# SWI/SNF-related matrix-associated actin-dependent regulator of chromatin subfamily A containing DEAD/H box 1 homolog (Etl1) in Drosophila melanogaster [Q9VL72]

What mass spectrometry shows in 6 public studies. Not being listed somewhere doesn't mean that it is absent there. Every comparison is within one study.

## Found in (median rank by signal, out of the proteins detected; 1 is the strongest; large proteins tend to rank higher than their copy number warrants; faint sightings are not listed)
• preblastoderm embryo extract — no. 550 of 2500 (1 study)
• prepupa — no. 2200 of 6900 (1 study)
• larva — no. 2300 of 5000 (1 study)
• S2R+ cells — no. 2100 of 4200 (1 study)

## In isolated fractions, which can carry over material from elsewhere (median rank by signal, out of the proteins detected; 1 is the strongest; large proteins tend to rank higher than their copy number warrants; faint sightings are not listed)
• embryo, nucleus — no. 800 of 3600 (1 study)
• L2-4 cells, final pellet — no. 870 of 3300 (1 study)

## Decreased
• P. entomophila infection (16 h) vs uninfected, in dissected guts of adult male Drosophila melanogaster: 2.6-fold (n=5)